Proteins co-immunoprecipitated with alpha-adducin from cultured mouse hippocampal neurons

Mouse hippocampal neurons were cultured for 20 days. Glial growth was suppressed with the antimitotic AraC. The neurons were lysed and immunoprecipitated with an anti-alpha-adducin antibody, and the precipitates were compared with those made using an irrelevant control antibody. Alpha-adducin caps actin filaments and recruits spectrin in the membrane-associated periodic skeleton.

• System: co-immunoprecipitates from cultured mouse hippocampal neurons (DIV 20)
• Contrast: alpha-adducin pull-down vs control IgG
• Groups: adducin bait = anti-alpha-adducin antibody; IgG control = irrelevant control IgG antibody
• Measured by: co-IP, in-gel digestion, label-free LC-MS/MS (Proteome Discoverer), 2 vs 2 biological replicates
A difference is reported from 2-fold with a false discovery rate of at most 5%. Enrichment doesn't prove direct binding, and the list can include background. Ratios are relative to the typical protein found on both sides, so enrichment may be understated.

Of 102 proteins compared, 93 were enriched.

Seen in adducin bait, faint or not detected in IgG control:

| symbol | accession | description | replicates detected |
| --- | --- | --- | --- |
| Sptan1 | P16546 | Spectrin alpha chain, non-erythrocytic 1 | 2/2 |
| Add1 | Q9QYC0 | Alpha-adducin | 2/2 |
| Sptbn1 | Q62261 | Spectrin beta chain, non-erythrocytic 1 | 2/2 |
| Add2 | Q9QYB8 | Beta-adducin | 2/2 |
| Sptbn2 | Q68FG2 | Spectrin beta chain | 2/2 |
| Ank2 | Q8C8R3 | Ankyrin-2 | 2/2 |
| Add3 | Q9QYB5 | Gamma-adducin | 2/2 |
| Necab2 | Q91ZP9 | N-terminal EF-hand calcium-binding protein 2 | 2/2 |
| Myo5a | Q99104 | Unconventional myosin-Va | 2/2 |
| Vim | P20152 | Vimentin | 2/2 |
| Ina | P46660 | Alpha-internexin | 2/2 |
| Dbn1 | Q9QXS6 | Drebrin | 2/2 |
| Nefm | P08553 | Neurofilament medium polypeptide | 2/2 |
| Nefl | P08551 | Neurofilament light polypeptide | 2/2 |
| Myh10 | Q61879 | Myosin-10 | 2/2 |
| Prdx1 | P35700 | Peroxiredoxin-1 | 2/2 |
| Kif5c | P28738 | Kinesin heavy chain isoform 5C | 2/2 |
| Pabpc1 | P29341 | Polyadenylate-binding protein 1 | 2/2 |
| Tmod2 | Q9JKK7 | Tropomodulin-2 | 2/2 |
| Kctd3 | Q8BFX3 | BTB/POZ domain-containing protein KCTD3 | 2/2 |
| Capza2 | P47754 | F-actin-capping protein subunit alpha-2 | 2/2 |
| Tpm3 | P21107 | Tropomyosin alpha-3 chain | 2/2 |
| Plec | Q9QXS1 | Plectin | 2/2 |
| Pitpnm1 | O35954 | Membrane-associated phosphatidylinositol transfer protein 1 | 2/2 |
| Actn4 | P57780 | Alpha-actinin-4 | 2/2 |
| Ablim2 | Q8BL65 | Actin-binding LIM protein 2 | 2/2 |
| Echs1 | Q8BH95 | Enoyl-CoA hydratase, mitochondrial | 2/2 |
| Tpm3-rs7 | D3Z2H9 | Tropomyosin 3, related sequence 7 | 2/2 |
| Eef1g | Q9D8N0 | Elongation factor 1-gamma | 2/2 |
| Kif5b | Q61768 | Kinesin-1 heavy chain | 2/2 |
| Capzb | P47757 | F-actin-capping protein subunit beta | 2/2 |
| Stoml2 | Q99JB2 | Stomatin-like protein 2, mitochondrial | 2/2 |
| Myo18a | Q9JMH9 | Unconventional myosin-XVIIIa | 2/2 |
| Gspt1 | Q8R050 | Eukaryotic peptide chain release factor GTP-binding subunit ERF3A | 2/2 |
| Cttn | Q60598 | Src substrate cortactin | 2/2 |
| Macf1 | Q9QXZ0 | Microtubule-actin cross-linking factor 1, isoforms 1/2/3/4 | 2/2 |
| C4b | P01029 | Complement C4-B | 2/2 |
| Septin7 | O55131 | Septin-7 | 2/2 |
| Septin3 | Q9Z1S5 | Neuronal-specific septin-3 | 2/2 |
| Ywhaz | P63101 | 14-3-3 protein zeta/delta | 2/2 |
| Ablim1 | Q8K4G5 | Actin-binding LIM protein 1 | 2/2 |
| Camk2a | P11798 | Calcium/calmodulin-dependent protein kinase type II subunit alpha | 2/2 |
| Ywhag | P61982 | 14-3-3 protein gamma | 2/2 |
| Map6 | Q7TSJ2 | Microtubule-associated protein 6 | 2/2 |
| Klc2 | O88448 | Kinesin light chain 2 | 2/2 |
| Dst | Q91ZU6 | Dystonin | 2/2 |
| Tubb2b | Q9CWF2 | Tubulin beta-2B chain | 2/2 |
| Septin5 | Q9Z2Q6 | Septin-5 | 2/2 |
| Ppp1r9b | Q6R891 | Neurabin-2 | 2/2 |
| Coro2b | Q8BH44 | Coronin-2B | 2/2 |
| Ap2a1 | P17426 | AP-2 complex subunit alpha-1 | 2/2 |
| Dpysl5 | Q9EQF6 | Dihydropyrimidinase-related protein 5 | 2/2 |
| Gnao1 | P18872 | Guanine nucleotide-binding protein G(o) subunit alpha | 2/2 |
| Stim2 | P83093 | Stromal interaction molecule 2 | 2/2 |
| Atp1a3 | Q6PIC6 | Sodium/potassium-transporting ATPase subunit alpha-3 | 2/2 |
| Camk2b | P28652 | Calcium/calmodulin-dependent protein kinase type II subunit beta | 2/2 |
| Actr2 | P61161 | Actin-related protein 2 | 2/2 |
| Actr3 | Q99JY9 | Actin-related protein 3 | 2/2 |
| Nsf | P46460 | Vesicle-fusing ATPase | 2/2 |
| Ap2m1 | P84091 | AP-2 complex subunit mu | 2/2 |
| Hsp90ab1 | P11499 | Heat shock protein HSP 90-beta | 2/2 |
| Tmod1 | P49813 | Tropomodulin-1 | 2/2 |
| Tpm1 | P58771 | Tropomyosin alpha-1 chain | 2/2 |
| Myl6 | Q60605 | Myosin light polypeptide 6 | 2/2 |
| Srcin1 | Q9QWI6 | SRC kinase signaling inhibitor 1 | 2/2 |
| Elavl1 | P70372 | ELAV-like protein 1 | 2/2 |
| Ppia | P17742 | Peptidyl-prolyl cis-trans isomerase A | 2/2 |
| Atp5f1a | Q03265 | ATP synthase F(1) complex subunit alpha, mitochondrial | 2/2 |
| Ywhae | P62259 | 14-3-3 protein epsilon | 2/2 |
| Tubb4a | Q9D6F9 | Tubulin beta-4A chain | 2/2 |
| Tpm4 | Q6IRU2 | Tropomyosin alpha-4 chain | 2/2 |
| Ywhab | Q9CQV8 | 14-3-3 protein beta/alpha | 2/2 |
| Cltc | Q68FD5 | Clathrin heavy chain 1 | 2/2 |
| Septin11 | Q8C1B7 | Septin-11 | 2/2 |
| Arpc1a | Q9R0Q6 | Actin-related protein 2/3 complex subunit 1A | 2/2 |
| Atxn2 | O70305 | Ataxin-2 | 2/2 |
| Coro1c | Q9WUM4 | Coronin-1C | 2/2 |
| Ap2a2 | P17427 | AP-2 complex subunit alpha-2 | 2/2 |
| Ankrd29 | D3YVV3 | ANK_REP_REGION domain-containing protein | 2/2 |
| Vdac1 | Q60932 | Non-selective voltage-gated ion channel VDAC1 | 2/2 |
| Hip1r | Q9JKY5 | Huntingtin-interacting protein 1-related protein | 2/2 |
| Ctnnb1 | Q02248 | Catenin beta-1 | 2/2 |
| Paip1 | Q8VE62 | Polyadenylate-binding protein-interacting protein 1 | 2/2 |
| Atp6v1a | P50516 | V-type proton ATPase catalytic subunit A | 2/2 |
| Ap2b1 | Q9DBG3 | AP-2 complex subunit beta | 2/2 |
| Prdx4 | O08807 | Peroxiredoxin-4 | 2/2 |
| Atad3a | Q925I1 | ATPase family AAA domain-containing protein 3A | 2/2 |
| Eef1b | O70251 | Elongation factor 1-beta | 2/2 |
| Myh9 | Q8VDD5 | Myosin-9 | 2/2 |
| Gabarapl2 | P60521 | Gamma-aminobutyric acid receptor-associated protein-like 2 | 2/2 |
| Rasal2 | E9PW37 | RAS protein activator-like 2 | 2/2 |
| Rps16 | P14131 | Small ribosomal subunit protein uS9 | 2/2 |
| Slc25a12 | Q8BH59 | Electrogenic aspartate/glutamate antiporter SLC25A12, mitochondrial | 2/2 |

All three adducins were detected only with the bait, together with alpha- and beta-spectrins and ankyrin-B, which reconstructs the adducin–spectrin–ankyrin assembly. Vimentin points to some non-neuronal cells remaining in the culture.